**Lama2 (Laminin subunit alpha-2) in Mus musculus [Q60675]**

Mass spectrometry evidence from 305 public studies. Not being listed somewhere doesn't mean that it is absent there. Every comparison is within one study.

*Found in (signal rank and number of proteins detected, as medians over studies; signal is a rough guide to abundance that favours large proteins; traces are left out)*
peripheral nerve [#2 of 2900 (1 study)]
muscle satellite cells [#52 of 2700 (1 study)]
intestinal villus [#37 of 1000 (1 study)]
forebrain [#100 of 7600 (1 study)]
flexor digitorum brevis muscle [#49 of 1700 (1 study)]
diaphragm [#100 of 6100 (1 study)]
extensor digitorum longus muscle [#80 of 3400 (2 studies, 76 to 85)]
muscle [#94 of 3500 (2 studies, 90 to 98)]
submandibular gland [#100 of 3900 (1 study)]
sciatic nerve [#120 of 5500 (6 studies, 1 to 150)]
cerebral microvessels [#86 of 2300 (1 study)]
back skin dermis [#110 of 1900 (1 study)]
fetal liver HSPCs [#170 of 3800 (1 study)]
ear dermis [#120 of 2000 (1 study)]
dorsal root ganglion [#270 of 7900 (3 studies, 140 to 270)]
glomeruli [#330 of 9700 (1 study)]
heart [#190 of 3300 (36 studies, middle half 82 to 420)]
right atrium [#260 of 5500 (2 studies, 210 to 300)]
left atrium [#260 of 5300 (2 studies, 250 to 260)]
microglia [#260 of 5000 (3 studies, 140 to 1300)]
right ventricle [#260 of 4800 (4 studies, 220 to 480)]
sublingual gland [#230 of 3900 (1 study)]
left ventricle [#260 of 4700 (6 studies, 64 to 490)]
subcutaneous adipose tissue [#300 of 6200 (2 studies, 170 to 430)]
triceps brachii muscle [#180 of 2000 (1 study)]
mammary xenograft tumor (Homo sapiens with Mus musculus) [#390 of 8100 (1 study)]
skeletal muscle fibers [#170 of 1500 (3 studies, 170 to 240)]
visceral adipose tissue [#360 of 6300 (2 studies, 300 to 420)]
heart infarct border zone [#260 of 2900 (1 study)]
intestinal smooth muscle [#160 of 960 (1 study)]
tail tendon [#240 of 2300 (1 study)]
cardiomyocytes [#210 of 1600 (4 studies, 77 to 310)]
tendon [#290 of 3000 (2 studies, 95 to 490)]
muscle-tendon junction [#320 of 3400 (1 study)]
tibialis anterior muscle [#240 of 1900 (4 studies, 170 to 400)]
lacrimal gland [#220 of 1500 (1 study)]
heart left ventricle [#290 of 2500 (8 studies, middle half 140 to 380)]
epididymal white adipose tissue [#400 of 4800 (5 studies, 180 to 830)]
gonadal white adipocytes [#510 of 7600 (1 study)]
skeletal muscle [#350 of 3200 (17 studies, middle half 170 to 590)]
intestinal crypt (Paneth cell-enriched) [#210 of 1000 (1 study)]
soleus muscle [#370 of 2700 (9 studies, middle half 97 to 460)]
mesangial cells [#460 of 3500 (1 study)]
gonadal adipose tissue [#640 of 6400 (1 study)]
subcutaneous white adipose tissue [#630 of 6100 (3 studies, 580 to 1500)]
gastrocnemius muscle [#440 of 2700 (7 studies, 260 to 720)]
aortic root [#450 of 2400 (1 study)]
gonadal white adipose tissue [#320 of 1000 (1 study)]
femur [#780 of 6200 (1 study)]
kidney glomerulus [#930 of 8800 (1 study)]
thoracic aorta [#920 of 7900 (1 study)]
quadriceps muscle [#580 of 3100 (3 studies, 90 to 1000)]
cornea (Mus musculus with Homo sapiens) [#320 of 830 (1 study)]
glomerulus [#840 of 5100 (4 studies, 120 to 1600)]
adipose tissue [#960 of 6500 (1 study)]
pancreas [#1000 of 7000 (3 studies, 970 to 1400)]
forearm bone [#970 of 6400 (1 study)]
rectus femoris muscle [#640 of 2700 (1 study)]
pelvis [#980 of 6100 (1 study)]
brown adipose tissue [#820 of 3800 (12 studies, middle half 650 to 1400)]
colon (Mus musculus with Citrobacter rodentium) [#920 of 4700 (1 study)]
aorta [#900 of 4400 (3 studies, 260 to 1500)]
testis [#1300 of 7800 (4 studies, 1100 to 5300)]
skin [#1100 of 5400 (2 studies, 290 to 1900)]
cerebrospinal fluid [#660 of 1800 (5 studies, 340 to 750)]
stomach [#1400 of 7700 (3 studies, 1300 to 2100)]
blood plasma [#790 of 2400 (1 study)]
jejunum [#1500 of 7600 (2 studies, 1200 to 1900)]
cornea [#560 of 1000 (2 studies, 420 to 690)]
cecum [#1100 of 4200 (1 study)]
back skin [#1100 of 3600 (1 study)]
cortical GFP-negative cells [#1100 of 3900 (2 studies, 860 to 1400)]
calvaria [#1200 of 4600 (1 study)]
spinal cord [#1300 of 5300 (2 studies, 810 to 1800)]
lung [#1500 of 6000 (16 studies, middle half 690 to 2600)]
circle of Willis [#1300 of 4000 (1 study)]
dorsal root ganglion macrophages [#870 of 1900 (1 study)]
forepaw [#1200 of 3500 (1 study)]
colon [#1400 of 4100 (8 studies, middle half 1100 to 2300)]
superior mesenteric artery [#1100 of 2400 (1 study)]
thalamus [#2100 of 8800 (1 study)]
paw skin [#1900 of 6900 (2 studies, 1900 to 2000)]
astrocytes [#1800 of 6200 (1 study)]
ovary [#1900 of 6900 (2 studies, 1400 to 2500)]
proximal colon [#2000 of 5900 (1 study)]
brain [#2000 of 6000 (20 studies, middle half 830 to 3000)]
glomerular endothelial cells [#1700 of 4000 (1 study)]
lung tumor [#2000 of 5500 (1 study)]
pancreatic islets [#2300 of 7000 (2 studies, 1100 to 3500)]
full-grown oocytes [#1700 of 3800 (2 studies, 1600 to 1800)]
muscle stem cells [#2200 of 5900 (2 studies, 41 to 4300)]
kidney [#2400 of 6800 (9 studies, middle half 1400 to 3900)]
distal colon [#2300 of 6000 (1 study)]
mini-oocytes [#2400 of 6000 (1 study)]
cerebral cortex [#2500 of 6500 (6 studies, 1600 to 3600)]
hypothalamus [#2600 of 6300 (3 studies, 2500 to 4200)]
oocytes [#2300 of 4700 (2 studies, 1800 to 2700)]
prefrontal cortex [#2600 of 6300 (2 studies, 1400 to 3800)]
brain endothelial cells [#2100 of 3700 (4 studies, 520 to 3400)]
cardiac outflow tract [#2700 of 6200 (1 study)]
pericytes [#2400 of 5000 (1 study)]
blood myeloid cells [#2700 of 6000 (1 study)]
large intestine [#3100 of 7300 (1 study)]
olfactory bulb [#2600 of 5200 (2 studies, 2000 to 3200)]
ileum [#2900 of 6100 (1 study)]
intestine [#3500 of 7600 (3 studies, 2400 to 4000)]
cancer-associated fibroblasts [#3100 of 5500 (1 study)]
hippocampus [#3100 of 5200 (13 studies, middle half 2200 to 3400)]
small intestine [#3400 of 6000 (2 studies, 3300 to 3500)]
cerebellum [#3500 of 6600 (5 studies, 2700 to 4000)]
lung fibroblasts [#3700 of 7100 (1 study)]
neural retina [#3700 of 6200 (2 studies, 2700 to 4700)]
cortical astrocytes [#3900 of 6500 (1 study)]
thymus [#4300 of 7900 (2 studies, 4200 to 4500)]
CD4+ T cells [#4300 of 7200 (2 studies, 3700 to 4800)]
round spermatids [#4300 of 7000 (1 study)]
pluripotent stem cells [#4400 of 7000 (1 study)]
cytotoxic T cells [#4600 of 6800 (2 studies)]
CD8+ T cells [#4600 of 6700 (1 study)]
cultured microglia [#4800 of 7000 (1 study)]
spinal cord macrophages [#5700 of 8400 (1 study)]

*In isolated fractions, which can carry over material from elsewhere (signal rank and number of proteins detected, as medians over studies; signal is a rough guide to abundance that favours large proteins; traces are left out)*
liver, extracellular matrix [#10 of 2800 (1 study)]
heart, membranes [#46 of 4900 (1 study)]
heart, decellularized extracellular matrix [#41 of 2600 (1 study)]
triceps brachii muscle, myofibrillar fraction [#29 of 460 (1 study)]
skeletal muscle, integral membranes [#46 of 1100 (1 study)]
hippocampus, synaptic membranes [#94 of 2900 (1 study)]
gonadal white adipocytes, culture medium [#150 of 6900 (1 study)]
spinal cord, insoluble fraction [#110 of 3800 (1 study)]
heart left ventricle, soluble fraction [#120 of 3800 (1 study)]
cerebellum, synaptic membranes [#160 of 3000 (1 study)]
adipocytes, extracellular vesicles [#140 of 1800 (1 study)]
gastrocnemius muscle, soluble fraction [#240 of 4300 (1 study)]
brain endothelial cells, extracellular vesicles [#270 of 4900 (1 study)]
prostate dorsolateral lobe, extracellular matrix [#140 of 1200 (1 study)]
heart, amyloid fibrils [#73 of 310 (1 study)]
skeletal muscle, insoluble fraction [#220 of 1800 (1 study)]
skeletal muscle, myofibrillar fraction [#180 of 1100 (1 study)]
striatum, synaptic membranes [#360 of 3000 (1 study)]
pancreas, soluble fraction [#430 of 4000 (1 study)]
brain microvessels, microvascular fragments [#660 of 9100 (1 study)]
prefrontal cortex, synaptic membranes [#390 of 3100 (1 study)]
dermal fibroblasts, culture medium [#250 of 1100 (2 studies, 88 to 410)]
urinary bladder, integral membranes [#350 of 1800 (1 study)]
astrocytes, culture medium [#480 of 3400 (1 study)]
heart, integral membranes [#280 of 1100 (1 study)]
lung, extracellular vesicles [#500 of 2600 (1 study)]
fibroblasts, culture medium [#450 of 1900 (2 studies, 380 to 520)]
dermal microvascular endothelial cells, extracellular vesicles [#600 of 3300 (1 study)]
heart, mitochondria [#530 of 2500 (2 studies, 320 to 740)]
Engelbreth-Holm-Swarm sarcoma, extracellular matrix [#450 of 1600 (1 study)]
skeletal muscle, soluble fraction [#700 of 3100 (1 study)]
brown adipose tissue, mitochondria [#850 of 4300 (1 study)]
tail tendon, soluble fraction [#720 of 2600 (1 study)]
lung, nuclear extract [#1500 of 7400 (1 study)]
cerebral cortex, synaptoneurosomes [#1800 of 8600 (1 study)]

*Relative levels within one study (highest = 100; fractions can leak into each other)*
mesangial cells 100, glomerular endothelial cells 10, podocytes 4
skeletal muscle 100, heart 94, spleen 63, lung 58, down to liver 25
brain 100, kidney 58, liver 34
brain 100, kidney 90, liver 56
heart 100, subcutaneous white adipose tissue 43, gonadal adipose tissue 38, skeletal muscle 27, down to kidney 2
sciatic nerve 100, dorsal root ganglion 39, paw skin 4, dorsal spinal cord 4
fractions of neural stem cells: cytosol 100, whole 51, nucleus 29

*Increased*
adipocyte-derived extracellular vesicles from epididymal white adipose tissue of male C57BL/6J mice, isolated by ultracentrifugation | obese vs lean mice, ultracentrifugation-isolated AdEVs | 1.8x (n=4)
C2C12 mouse myoblast cells | Zbed6 knockout vs wild type | 3.1x
conditioned serum-free medium of differentiated C2C12 myotubes | AICAR (0.5 mM, 6 h) vs untreated | 1.6x (n=5)
distal colon of mice | treated vs untreated | 2x (n=8)
decellularized extracellular matrix of heart tissue from mice | aged (24 months) vs young (2 months) | 2.1x (n=3)
kidney of adult mice | unilateral ureteral obstruction vs sham operation | quantified only in UUO (n=5)
kidney of mice with hepatocyte-specific Uox deletion and control mice | liver-specific Uox knockout vs control | 1.5x (n=6)
liver of male C57BL/6 mice | CCl4 vs olive oil control | 2.3x (n=3)
livers of adult female mice after 24 h fasting | hepatocyte Tsc1 knockout with RagA GTP vs wild type | 1.8x (n=4)
primary myoblasts isolated from mouse gastrocnemius muscle and expanded in culture | ERK inhibitor (24 h) vs DMSO | 3.7x (n=3)
sorted male germ cells from mouse testis | early pachytene vs zygotene spermatocytes | 1.5x (n=3)

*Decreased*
blastocysts from C57BL/6J female x PWK/PhJ male mice, cultured in vitro from 8-cell embryos vs full-grown oocytes of C57BL/6J female mice | blastocyst vs full-grown oocyte | quantified only in Full-grown oocyte (n=2)
small extracellular vesicles from mouse brain endothelial cells | 1 µM angiotensin II vs control | 1.6x (n=3)
brown adipose tissue of mice | 12 weeks high-fat diet vs chow diet, in wild type | 1.6x (n=4)
decellularized extracellular matrix of colon from mice | DSS colitis day 10 vs healthy | 2.3x (n=5)
medium conditioned for 24 h by gonadal white adipose tissue adipocytes from high-fat-diet-fed mice | medium from Atg7 knockout adipocytes vs medium from wild type adipocytes, both on high-fat diet | 2.9x (n=4)
ultrapure mitochondria isolated from hearts of 17-week-old mice | Ssbp1 knockout vs control | 2.1x (n=5)
heart of mice fed regular chow or nicotinamide riboside chow | Taz knockout vs wild type, both on regular chow | 2.1x (n=6)
intestinal epithelial cells isolated from the colon of mice | wild-type Citrobacter rodentium infection vs uninfected | 1.9x (n=2)
kidney of C57BL/6J mice | 4 weeks vs 1 week of age | 2.2x (n=10)
whole lung of C57BL/6 mice | old (24 months) vs young (3 months) | 2.2x (n=4)
quiescent primary lung fibroblasts from mice, grown to confluence in culture | 450 mOsm/l medium vs 350 mOsm/l control, both at 37 °C | 1.3x (n=2)
oocyte-like cells (mini-oocytes) induced in culture from mouse embryonic stem cells vs fully grown oocytes collected from ovaries of mice | 4F mini-oocytes (day 21) vs in vivo fully grown oocytes | 1.8x (n=3)
oocyte-like cells (mini-oocytes) induced in culture from mouse embryonic stem cells vs fully grown oocytes collected from ovaries of mice | 8F mini-oocytes (day 21) vs in vivo fully grown oocytes | 1.8x (n=3)
FACS-sorted muscle stem cells (satellite cells) from hindlimb muscle of mice | old vs young | 1.9x (n=8)
cultured NG2-positive pericytes from mouse skin | siRNA knockdown vs negative control siRNA | 2.4x (n=3)
right ventricle of mice | Pkp2 conditional knockout vs control | 1.3x (n=5)
visual cortex of adult mice | miR-29a LNA antagomir vs scrambled LNA, group S | 1.6x (n=4)

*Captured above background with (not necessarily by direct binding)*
cerebellum homogenates of 5-week-old mice | photosensitizer compound 2 vs control compound | 20x (n=3)
biotin-labeled proteins enriched from mouse cerebellum after in vivo photo-proximity labeling with GRID2 nanobody Nb381-DBF and labeling reagent 3 (Hyd-PEG4-dBt) | light irradiation (50 mA) vs no light | 3x (n=2)
anti-PROX1 and control IgG chromatin pull-downs from crosslinked nuclear extracts of liver of adult C57BL/6N mice | PROX1 pull-down vs control IgG | quantified only in PROX1 (n=4)
streptavidin pull-downs from somatosensory cortex of Sim1-Cre mice (layer 5 PT neurons) | PSD-targeted TurboID vs no TurboID | 2x (n=2)

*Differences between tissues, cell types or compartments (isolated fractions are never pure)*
Mus musculus | brain capillary fraction vs whole brain lysate | 8.5x higher (n=4)
Mus musculus | distal vs proximal colon epithelium | 1.6x higher (n=4)
Mus musculus | dorsal spinal cord vs dorsal root ganglia | 9.9x lower (n=6)
Mus musculus | kidney vs brain | 1.7x lower (n=2)
heart tissue of mice | left atrium vs left ventricle | 1.5x lower (n=3)
Mus musculus | liver vs brain | 2.9x lower (n=2)
Mus musculus | liver vs brain | 1.8x lower (n=2)
Mus musculus nuclear extract | lung vs liver, ZT7 | 4x higher (n=3)
Mus musculus nuclear extract | lung vs liver, ZT10 | 17x higher (n=3)
Mus musculus | mesangial cells vs endothelial cells | 8x higher (n=5)
mouse neural stem cells | nucleus vs whole cell input | 1.7x lower (n=4)
mouse neural stem cells | nucleus vs cytosol | 3.4x lower (n=4)
Mus musculus | podocytes vs endothelial cells | 2.8x lower (n=5)